Title: Neurospora crassa nde-3, NAD(P)H dehydrogenase 3

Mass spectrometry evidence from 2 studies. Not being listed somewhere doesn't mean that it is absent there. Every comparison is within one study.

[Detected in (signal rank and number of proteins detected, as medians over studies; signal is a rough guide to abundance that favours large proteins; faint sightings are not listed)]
* mycelium | #1800 of 3600 (1 study)
* cultured cells | #2000 of 3600 (1 study)
* conidia | #2300 of 3600 (1 study)